# Gallus gallus Large ribosomal subunit protein uL11 (RPL12)

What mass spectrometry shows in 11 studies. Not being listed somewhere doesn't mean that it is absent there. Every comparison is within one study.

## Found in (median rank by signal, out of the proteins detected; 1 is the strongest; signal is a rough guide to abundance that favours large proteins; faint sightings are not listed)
* chondrogenic micromass culture — #83 of 5900 (1 study)
* midbrain — #140 of 5800 (1 study)
* DT40 cells — #190 of 5100 (2 studies, 86 to 290)
* brain — #240 of 6300 (1 study)
* embryonic fibroblasts — #160 of 2300 (1 study)
* skeletal muscle — #130 of 1000 (1 study)
* liver — #240 of 3300 (2 studies, 150 to 330)
* breast muscle — #260 of 1300 (1 study)
* bursa of Fabricius (Gallus gallus with Reticuloendotheliosis virus) — #780 of 5600 (1 study)

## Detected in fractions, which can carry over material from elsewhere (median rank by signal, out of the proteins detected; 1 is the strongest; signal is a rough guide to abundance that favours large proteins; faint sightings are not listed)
* DT40 cells, chromatin — #370 of 4200 (1 study)

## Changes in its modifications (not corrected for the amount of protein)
* S38 phosphorylation (E1BTG1): diapause (cold storage at 16 °C for about a week) vs fresh, in chicken embryos (blastoderm): 1.7x higher (n=3)